VIT_03s0063g02420, Ras-related protein Rab7 in Vitis vinifera

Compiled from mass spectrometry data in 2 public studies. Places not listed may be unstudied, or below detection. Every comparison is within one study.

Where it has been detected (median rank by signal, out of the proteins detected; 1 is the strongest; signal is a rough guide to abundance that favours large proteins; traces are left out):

• leaf petiole (Vitis vinifera with Grapevine red blotch virus) [rank 590 of 4000 (1 study)]
• leaf petiole [rank 590 of 3900 (1 study)]
• young leaf [rank 480 of 2400 (1 study)]
• young leaf (Vitis vinifera with Grapevine red blotch virus) [rank 520 of 2400 (1 study)]
• leaf (Vitis vinifera with Grapevine red blotch virus) [rank 1000 of 3000 (1 study)]
• berry mesocarp [rank 690 of 1400 (1 study)]
• leaf [rank 1000 of 2900 (1 study)]

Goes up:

• berry mesocarp of Niagara Rosada grapevine | veraison vs pre-veraison | 1.8-fold (n=3)
• berry mesocarp of Niagara Rosada grapevine | post-veraison vs pre-veraison | 4-fold (n=3)
• berry mesocarp of Niagara Rosada grapevine | post-veraison vs veraison | 2.2-fold (n=3)